## HEL-S-153w Alpha-1-acid glycoprotein, Homo sapiens

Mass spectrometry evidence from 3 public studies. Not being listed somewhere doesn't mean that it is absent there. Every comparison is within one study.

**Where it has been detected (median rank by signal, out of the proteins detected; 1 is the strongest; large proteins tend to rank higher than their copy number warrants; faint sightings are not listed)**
- vagina (microbial community with Homo sapiens)  rank 150 of 520 (1 study)
- mitral valve  rank 200 of 780 (1 study)
- blood platelets  rank 2200 of 4100 (1 study)